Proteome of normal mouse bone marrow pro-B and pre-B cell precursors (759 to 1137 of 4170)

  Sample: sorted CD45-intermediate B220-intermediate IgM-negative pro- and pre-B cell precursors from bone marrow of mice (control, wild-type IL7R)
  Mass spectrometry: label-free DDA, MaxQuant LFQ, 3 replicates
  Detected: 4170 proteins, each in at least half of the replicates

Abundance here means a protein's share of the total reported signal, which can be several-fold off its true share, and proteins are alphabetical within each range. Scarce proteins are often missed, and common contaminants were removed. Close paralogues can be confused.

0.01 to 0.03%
  Abcf2 (ATP-binding cassette sub-family F member 2)
  Abi1 (Abl interactor 1)
  Abracl (Costars family protein ABRACL)
  Acaa1a/Acaa1b (3-ketoacyl-CoA thiolase A, peroxisomal)
  Acaa2 (3-ketoacyl-CoA thiolase, mitochondrial)
  Acp6 (Lysophosphatidic acid phosphatase type 6)
  Acsf2 (Medium-chain acyl-CoA ligase ACSF2, mitochondrial)
  Actr1a (Alpha-centractin)
  Ada (Adenosine deaminase)
  Adk (Adenosine kinase)
  Adprh (ADP-ribosylhydrolase ARH1)
  Adsl (Adenylosuccinate lyase)
  Adss1 (Adenylosuccinate synthetase isozyme 1)
  Aifm1 (Apoptosis-inducing factor 1, mitochondrial)
  Aimp1 (Aminoacyl tRNA synthase complex-interacting multifunctional protein 1)
  Akr1a1 (Aldo-keto reductase family 1 member A1)
  Aldh18a1 (Delta-1-pyrroline-5-carboxylate synthase)
  Aldh1b1 (Aldehyde dehydrogenase X, mitochondrial)
  Ankfy1 (Rabankyrin-5)
  Ankrd44 (Serine/threonine-protein phosphatase 6 regulatory ankyrin repeat subunit B)
  Anxa11 (Annexin A11)
  Ap2a1 (AP-2 complex subunit alpha-1)
  Apobec3 (DNA dC->dU-editing enzyme APOBEC-3)
  Arhgap25 (Rho GTPase-activating protein 25)
  Arhgap45 (Rho GTPase-activating protein 45)
  Arhgef2 (Rho guanine nucleotide exchange factor 2)
  Arpc5 (Actin-related protein 2/3 complex subunit 5)
  Arpc5l (Actin-related protein 2/3 complex subunit 5-like protein)
  Atox1 (Copper transport protein ATOX1)
  Atp5me (ATP synthase F(0) complex subunit e, mitochondrial)
  Atp5mf (ATP synthase F(0) complex subunit f, mitochondrial)
  Atp5mg (ATP synthase F(0) complex subunit g, mitochondrial)
  Atp5pf (ATP synthase peripheral stalk subunit F6, mitochondrial)
  Atp6v1a (V-type proton ATPase catalytic subunit A)
  Atp6v1b2 (V-type proton ATPase subunit B, brain isoform)
  Atrx (Transcriptional regulator ATRX)
  Atxn2l (Ataxin-2-like protein)
  B2m (Beta-2-microglobulin)
  Bach2 (Transcription regulator protein BACH2)
  Bag6 (Large proline-rich protein BAG6)
  Baz1a (Bromodomain adjacent to zinc finger domain protein 1A)
  Bclaf1 (Bcl-2-associated transcription factor 1)
  Bin1 (Myc box-dependent-interacting protein 1)
  Birc6 (Dual E2 ubiquitin-conjugating enzyme/E3 ubiquitin-protein ligase BIRC6)
  Blnk (B-cell linker protein)
  Bsg (Basigin)
  Btf3 (Transcription factor BTF3)
  Btk (Tyrosine-protein kinase BTK)
  C1qbp (Complement component 1 Q subcomponent-binding protein, mitochondrial)
  Ca2 (Carbonic anhydrase 2)
  Calu (Calumenin)
  Casp3 (Caspase-3)
  Ccar1 (Cell division cycle and apoptosis regulator protein 1)
  Cd93 (Complement component C1q receptor)
  Cdk11b (Cyclin-dependent kinase 11B)
  Cdk2 (Cyclin-dependent kinase 2)
  Cherp (Calcium homeostasis endoplasmic reticulum protein)
  Ckap5 (Cytoskeleton-associated protein 5)
  Clic4 (Chloride intracellular channel protein 4)
  Clint1 (Clathrin interactor 1)
  Cnbp (CCHC-type zinc finger nucleic acid binding protein)
  Copg1 (Coatomer subunit gamma-1)
  Cops4 (COP9 signalosome complex subunit 4)
  Coro1c (Coronin-1C)
  Cox5b (Cytochrome c oxidase subunit 5B, mitochondrial)
  Cox6b1 (Cytochrome c oxidase subunit 6B1)
  Cplx2 (Complexin-2)
  Cpne1 (Copine-1)
  Cpne3 (Copine-3)
  Cpsf3 (Cleavage and polyadenylation specificity factor subunit 3)
  Cpt1a (Carnitine O-palmitoyltransferase 1, liver isoform)
  Crlf3 (Cytokine receptor-like factor 3)
  Crnkl1 (Crooked neck-like protein 1)
  Csde1 (Cold shock domain-containing protein E1)
  Csnk2a1 (Casein kinase II subunit alpha)
  Cstf2 (Cleavage stimulation factor subunit 2)
  Ctbp1 (C-terminal-binding protein 1)
  Ctnnbl1 (Beta-catenin-like protein 1)
  Ctps1 (CTP synthase 1)
  Cul1 (Cullin-1)
  Cul4b (Cullin-4B)
  Cyb5b (Cytochrome b5 type B)
  Cyc1 (Cytochrome c1, heme protein, mitochondrial)
  Dck (Deoxycytidine kinase)
  Dctn1 (Dynactin subunit 1)
  Dctn2 (Dynactin subunit 2)
  Ddt (D-dopachrome decarboxylase)
  Ddx42 (ATP-dependent RNA helicase DDX42)
  Dis3 (Exosome complex exonuclease RRP44)
  Dlat (Dihydrolipoyllysine-residue acetyltransferase component of pyruvate dehydrogenase complex, mitochondrial)
  Dlst (Dihydrolipoyllysine-residue succinyltransferase component of 2-oxoglutarate dehydrogenase complex, mitochondrial)
  Dnaja2 (DnaJ homolog subfamily A member 2)
  Dnajb11 (DnaJ homolog subfamily B member 11)
  Dnajc2 (DnaJ homolog subfamily C member 2)
  Dnm1l (Dynamin-1-like protein)
  Dpf2 (Zinc finger protein ubi-d4)
  Drg1 (Developmentally-regulated GTP-binding protein 1)
  Dtymk (Thymidylate kinase)
  Ebf1 (Transcription factor COE1)
  Edc4 (Enhancer of mRNA-decapping protein 4)
  Eed (Polycomb protein EED)
  Eif1ax (Eukaryotic translation initiation factor 1A, X-chromosomal)
  Eif3f (Eukaryotic translation initiation factor 3 subunit F)
  Eif3g (Eukaryotic translation initiation factor 3 subunit G)
  Eif3h (Eukaryotic translation initiation factor 3 subunit H)
  Eif3j1/Eif3j2 (Eukaryotic translation initiation factor 3 subunit J-A)
  Eif3k (Eukaryotic translation initiation factor 3 subunit K)
  Eif3m (Eukaryotic translation initiation factor 3 subunit M)
  Eif4b (Eukaryotic translation initiation factor 4B)
  Eif5 (Eukaryotic translation initiation factor 5)
  Eif5b (Eukaryotic translation initiation factor 5B)
  Eif6 (Eukaryotic translation initiation factor 6)
  Elmo1 (Engulfment and cell motility protein 1)
  Eloc (Elongin-C)
  Eml4 (Echinoderm microtubule-associated protein-like 4)
  Erap1 (Endoplasmic reticulum aminopeptidase 1)
  Erp29 (Endoplasmic reticulum resident protein 29)
  Erp44 (Endoplasmic reticulum resident protein 44)
  Ethe1 (Persulfide dioxygenase ETHE1, mitochondrial)
  FAM120A (Constitutive coactivator of PPAR-gamma-like protein 1)
  Fam98b (Protein FAM98B)
  Farsa (Phenylalanine--tRNA ligase alpha subunit)
  Fau (Ubiquitin-like FUBI-ribosomal protein eS30 fusion protein)
  Fkbp1a (Peptidyl-prolyl cis-trans isomerase FKBP1A)
  Fmr1 (Fragile X messenger ribonucleoprotein 1)
  Foxp1 (Forkhead box protein P1)
  Fxr1 (RNA-binding protein FXR1)
  G6pdx (Glucose-6-phosphate 1-dehydrogenase X)
  Gabpa (GA-binding protein alpha chain)
  Galk1 (Galactokinase)
  Gars1 (Glycine--tRNA ligase)
  Gatad2b (Transcriptional repressor p66-beta)
  Gclc (Glutamate--cysteine ligase catalytic subunit)
  Gemin5 (Gem-associated protein 5)
  Git2 (ARF GTPase-activating protein GIT2)
  Glg1 (Golgi apparatus protein 1)
  Glod4 (Glyoxalase domain-containing protein 4)
  Glrx3 (Glutaredoxin-3)
  Got1 (Aspartate aminotransferase, cytoplasmic)
  Gpx1 (Glutathione peroxidase 1)
  Grpel1 (GrpE protein homolog 1, mitochondrial)
  Gtf2f2 (General transcription factor IIF subunit 2)
  Gtf2i (General transcription factor II-I)
  Gtpbp1 (GTP-binding protein 1)
  Gtpbp4 (GTP-binding protein 4)
  Hdlbp (Vigilin)
  Hmgb3 (High mobility group protein B3)
  Hnrnpdl (Heterogeneous nuclear ribonucleoprotein D-like)
  Hnrnph2 (Heterogeneous nuclear ribonucleoprotein H2)
  Hsd17b10 (3-hydroxyacyl-CoA dehydrogenase type-2)
  Hsd17b4 (Peroxisomal multifunctional enzyme type 2)
  Hspa2 (Heat shock-related 70 kDa protein 2)
  Idh3g (Isocitrate dehydrogenase [NAD] subunit gamma 1, mitochondrial)
  Ighm (Immunoglobulin heavy constant mu)
  Ik (Protein Red)
  Itpa (Inosine triphosphate pyrophosphatase)
  Itpr3 (Inositol 1,4,5-trisphosphate-gated calcium channel ITPR3)
  Ivd (Isovaleryl-CoA dehydrogenase, mitochondrial)
  Jpt1 (Jupiter microtubule associated homolog 1)
  Kif4 (Chromosome-associated kinesin KIF4)
  Kif5b (Kinesin-1 heavy chain)
  Kpna3 (Importin subunit alpha-4)
  Kpna4 (Importin subunit alpha-3)
  Lap3 (Cytosol aminopeptidase)
  Larp7 (La-related protein 7)
  Letm1 (Mitochondrial proton/calcium exchanger protein)
  Lman2 (Vesicular integral-membrane protein VIP36)
  Lnpep (Leucyl-cystinyl aminopeptidase)
  Lrch4 (Leucine-rich repeat and calponin homology domain-containing protein 4)
  Lrrc47 (Leucine-rich repeat-containing protein 47)
  Lsm2 (U6 snRNA-associated Sm-like protein LSm2)
  Lsm8 (U6 snRNA-associated Sm-like protein LSm8)
  Luc7l3 (Luc7-like protein 3)
  Lyar (Cell growth-regulating nucleolar protein)
  Map4 (Microtubule-associated protein 4)
  Mbnl1 (Muscleblind-like protein 1)
  Me2 (NAD-dependent malic enzyme, mitochondrial)
  Metap2 (Methionine aminopeptidase 2)
  Mlec (Malectin)
  Mogs (Mannosyl-oligosaccharide glucosidase)
  Mpp1 (55 kDa erythrocyte membrane protein)
  Msra (Mitochondrial peptide methionine sulfoxide reductase)
  Mtap (S-methyl-5'-thioadenosine phosphorylase)
  Mtarc2 (Mitochondrial amidoxime reducing component 2)
  Mtpn (Myotrophin)
  Myg1 (MYG1 exonuclease)
  Myl1 (Myosin light chain 1/3, skeletal muscle isoform)
  Myl4 (Myosin light chain 4)
  Myo18a (Unconventional myosin-XVIIIa)
  Naa50 (N-alpha-acetyltransferase 50)
  Nans (N-acetylneuraminate-9-phosphate synthase)
  Ncbp1 (Nuclear cap-binding protein subunit 1)
  Ncbp2 (Nuclear cap-binding protein subunit 2)
  Ndufa10 (NADH dehydrogenase [ubiquinone] 1 alpha subcomplex subunit 10, mitochondrial)
  Ndufa4 (Cytochrome c oxidase subunit NDUFA4)
  Ndufa8 (NADH dehydrogenase [ubiquinone] 1 alpha subcomplex subunit 8)
  Ndufa9 (NADH dehydrogenase [ubiquinone] 1 alpha subcomplex subunit 9, mitochondrial)
  Ndufs2 (NADH dehydrogenase [ubiquinone] iron-sulfur protein 2, mitochondrial)
  Ndufv1 (NADH dehydrogenase [ubiquinone] flavoprotein 1, mitochondrial)
  Nmt1 (Glycylpeptide N-tetradecanoyltransferase 1)
  Nnt (NAD(P) transhydrogenase, mitochondrial)
  Nrdc (Nardilysin)
  Nsd2 (Histone-lysine N-methyltransferase NSD2)
  Nt5c2 (Cytosolic purine 5'-nucleotidase)
  Nucb1 (Nucleobindin-1)
  Nudt5 (ADP-sugar pyrophosphatase)
  Nup160 (Nuclear pore complex protein Nup160)
  Nup214 (Nuclear pore complex protein Nup214)
  Nup50 (Nuclear pore complex protein Nup50)
  Nup98 (Nuclear pore complex protein Nup98-Nup96)
  Nutf2 (Nuclear transport factor 2)
  Ogt (UDP-N-acetylglucosamine--peptide N-acetylglucosaminyltransferase 110 kDa subunit)
  Ostf1 (Osteoclast-stimulating factor 1)
  Oxct1 (Succinyl-CoA:3-ketoacid coenzyme A transferase 1, mitochondrial)
  Pacsin2 (Protein kinase C and casein kinase substrate in neurons protein 2)
  Pbdc1 (Protein PBDC1)
  Pcmt1 (Protein-L-isoaspartate(D-aspartate) O-methyltransferase)
  Pcnp (PEST proteolytic signal-containing nuclear protein)
  Pdcd4 (Programmed cell death protein 4)
  Pgm2l1 (Glucose 1,6-bisphosphate synthase)
  Phf5a (PHD finger-like domain-containing protein 5A)
  Pitpna (Phosphatidylinositol transfer protein alpha isoform)
  Pitrm1 (Presequence protease, mitochondrial)
  Plaa (Phospholipase A-2-activating protein)
  Plin3 (Perilipin-3)
  Plrg1 (Pleiotropic regulator 1)
  Pml (Protein PML)
  Pnn (Pinin)
  Pola2 (DNA polymerase alpha subunit B)
  Pold2 (DNA polymerase delta subunit 2)
  Poldip3 (Polymerase delta-interacting protein 3)
  Ppil1 (Peptidyl-prolyl cis-trans isomerase-like 1)
  Ppp1r18 (Phostensin)
  Ppp1r7 (Protein phosphatase 1 regulatory subunit 7)
  Ppp2r2a (Serine/threonine-protein phosphatase 2A 55 kDa regulatory subunit B alpha isoform)
  Ppp2r5a (Serine/threonine-protein phosphatase 2A 56 kDa regulatory subunit alpha isoform)
  Ppp6c (Serine/threonine-protein phosphatase 6 catalytic subunit)
  Ppp6r1 (Serine/threonine-protein phosphatase 6 regulatory subunit 1)
  Ppp6r3 (Serine/threonine-protein phosphatase 6 regulatory subunit 3)
  Prdx5 (Peroxiredoxin-5, mitochondrial)
  Prim1 (DNA primase small subunit)
  Prim2 (DNA primase large subunit)
  Prkcb (Protein kinase C beta type)
  Prkcd (Protein kinase C delta type)
  Prmt5 (Protein arginine N-methyltransferase 5)
  Prpf3 (U4/U6 small nuclear ribonucleoprotein Prp3)
  Prpf31 (U4/U6 small nuclear ribonucleoprotein Prp31)
  Prpf4 (U4/U6 small nuclear ribonucleoprotein Prp4)
  Prpf40a (Pre-mRNA-processing factor 40 homolog A)
  Prpf6 (Pre-mRNA-processing factor 6)
  Prps1 (Ribose-phosphate pyrophosphokinase 1)
  Prpsap2 (Phosphoribosyl pyrophosphate synthase-associated protein 2)
  Prrc2c (Protein PRRC2C)
  Psmb4 (Proteasome subunit beta type-4)
  Psmb6 (Proteasome subunit beta type-6)
  Psmd14 (26S proteasome non-ATPase regulatory subunit 14)
  Psmd5 (26S proteasome non-ATPase regulatory subunit 5)
  Psmd7 (26S proteasome non-ATPase regulatory subunit 7)
  Psmd8 (26S proteasome non-ATPase regulatory subunit 8)
  Psme3 (Proteasome activator complex subunit 3)
  Pspc1 (Paraspeckle component 1)
  Ptpa (Serine/threonine-protein phosphatase 2A activator)
  Pycard (Apoptosis-associated speck-like protein containing a CARD)
  Pygb (Glycogen phosphorylase, brain form)
  Qki (KH domain-containing RNA-binding protein QKI)
  Rab14 (Ras-related protein Rab-14)
  Rab2a (Ras-related protein Rab-2A)
  Rab6a (Ras-related protein Rab-6A)
  Rac1/Rac3 (Ras-related C3 botulinum toxin substrate 1)
  Rad23b (UV excision repair protein RAD23 homolog B)
  Ranbp3 (Ran-binding protein 3)
  Rbm12 (RNA-binding protein 12)
  Rbm17 (Splicing factor 45)
  Rcsd1 (CapZ-interacting protein)
  Rdx (Radixin)
  Rfc1 (Replication factor C subunit 1)
  Rfc4 (Replication factor C subunit 4)
  Rfc5 (Replication factor C subunit 5)
  Rnmt (mRNA cap guanine-N(7) methyltransferase)
  Rnps1 (RNA-binding protein with serine-rich domain 1)
  Rpa3 (Replication protein A 14 kDa subunit)
  Rpia (Ribose-5-phosphate isomerase)
  Rpl29 (Large ribosomal subunit protein eL29)
  Rpl32 (Large ribosomal subunit protein eL32)
  Rpl35 (Large ribosomal subunit protein uL29)
  Rpl36 (Large ribosomal subunit protein eL36)
  Rprd1b (Regulation of nuclear pre-mRNA domain-containing protein 1B)
  Rps29 (Small ribosomal subunit protein uS14)
  Rps6ka3 (Ribosomal protein S6 kinase alpha-3)
  Rrbp1 (Ribosome-binding protein 1)
  Rrm2 (Ribonucleoside-diphosphate reductase subunit M2)
  Rrp12 (RRP12-like protein)
  RTRAF (RNA transcription, translation and transport factor protein)
  Rttn (Rotatin)
  S100a9 (Protein S100-A9)
  Safb (Scaffold attachment factor B1)
  Safb2 (Scaffold attachment factor B2)
  Samhd1 (Deoxynucleoside triphosphate triphosphohydrolase SAMHD1)
  Sash3 (SAM and SH3 domain-containing protein 3)
  Sbds (Ribosome maturation protein SBDS)
  Scp2 (Sterol carrier protein 2)
  Sec13 (Protein SEC13 homolog)
  Sec22b (Vesicle-trafficking protein SEC22b)
  Sec23b (Protein transport protein Sec23B)
  Sec31a (Protein transport protein Sec31A)
  Sephs1 (Selenide, water dikinase 1)
  Septin11 (Septin-11)
  Septin9 (Septin-9)
  Sf3a2 (Splicing factor 3A subunit 2)
  Sf3b6 (Splicing factor 3B subunit 6)
  Sfxn1 (Sideroflexin-1)
  Sin3a (Paired amphipathic helix protein Sin3a)
  Skic8 (Superkiller complex protein 8)
  Skp1 (S-phase kinase-associated protein 1)
  Slc3a2 (Amino acid transporter heavy chain SLC3A2)
  Smarcb1 (SWI/SNF-related matrix-associated actin-dependent regulator of chromatin subfamily B member 1)
  Smarce1 (SWI/SNF-related matrix-associated actin-dependent regulator of chromatin subfamily E member 1)
  Snap29 (Synaptosomal-associated protein 29)
  Snrpf (Small nuclear ribonucleoprotein F)
  Snx4 (Sorting nexin-4)
  Snx6 (Sorting nexin-6)
  Srm (Spermidine synthase)
  Srp68 (Signal recognition particle subunit SRP68)
  Srsf10 (Serine/arginine-rich splicing factor 10)
  Stag2 (Cohesin subunit SA-2)
  Stambpl1 (AMSH-like protease)
  Stat1 (Signal transducer and activator of transcription 1)
  Stk10 (Serine/threonine-protein kinase 10)
  Stk24 (Serine/threonine-protein kinase 24)
  Strbp (Spermatid perinuclear RNA-binding protein)
  Sub1 (Activated RNA polymerase II transcriptional coactivator p15)
  Sucla2 (Succinate--CoA ligase [ADP-forming] subunit beta, mitochondrial)
  Suclg1 (Succinate--CoA ligase [ADP/GDP-forming] subunit alpha, mitochondrial)
  Sugt1 (Protein SGT1 homolog)
  Supt6h (Transcription elongation factor SPT6)
  Sympk (Symplekin)
  Tapbp (Tapasin)
  Tcf3 (Transcription factor E2-alpha)
  Tf (Serotransferrin)
  Thoc2 (THO complex subunit 2)
  Thumpd1 (THUMP domain-containing protein 1)
  Timm50 (Mitochondrial import inner membrane translocase subunit TIM50)
  Tmed10 (Transmembrane emp24 domain-containing protein 10)
  Tmod3 (Tropomodulin-3)
  Tnpo3 (Transportin-3)
  Tomm70 (Mitochondrial import receptor subunit TOM70)
  Tor1aip1 (Torsin-1A-interacting protein 1)
  Trip12 (E3 ubiquitin-protein ligase TRIP12)
  Tsn (Translin)
  Ttc5 (Tetratricopeptide repeat protein 5)
  Ttll12 (Tubulin--tyrosine ligase-like protein 12)
  Tuba4a (Tubulin alpha-4A chain)
  Twf2 (Twinfilin-2)
  U2af1 (Splicing factor U2AF 35 kDa subunit)
  U2surp (U2 snRNP-associated SURP motif-containing protein)
  Uba6 (Ubiquitin-like modifier-activating enzyme 6)
  Ubap2l (Ubiquitin-associated protein 2-like)
  Ube2d3/Ube2d2 (Ubiquitin-conjugating enzyme E2 D3)
  Ube2k (Ubiquitin-conjugating enzyme E2 K)
  Ube2m (NEDD8-conjugating enzyme Ubc12)
  Ube2v2 (Ubiquitin-conjugating enzyme E2 variant 2)
  Ubqln1 (Ubiquilin-1)
  Ubr4 (E3 ubiquitin-protein ligase UBR4)
  Uchl3/Uchl4 (Ubiquitin carboxyl-terminal hydrolase isozyme L3)
  Uchl5 (Ubiquitin carboxyl-terminal hydrolase isozyme L5)
  Uqcrb (Cytochrome b-c1 complex subunit 7)
  Uqcrfs1 (Cytochrome b-c1 complex subunit Rieske, mitochondrial)
  Uso1 (General vesicular transport factor p115)
  Usp39 (Ubiquitin carboxyl-terminal hydrolase 39)
  Usp9x (Ubiquitin carboxyl-terminal hydrolase 9X)
  Vps35 (Vacuolar protein sorting-associated protein 35)
  Vrk1 (Serine/threonine-protein kinase VRK1)
  Wars1 (Tryptophan--tRNA ligase, cytoplasmic)
  Wdhd1 (WD repeat and HMG-box DNA-binding protein 1)
  Wdr5 (WD repeat-containing protein 5)
  Xpo7 (Exportin-7)
  Xrcc6 (X-ray repair cross-complementing protein 6)
  Zc3h11a (Zinc finger CCCH domain-containing protein 11A)
  Znf207 (BUB3-interacting and GLEBS motif-containing protein ZNF207)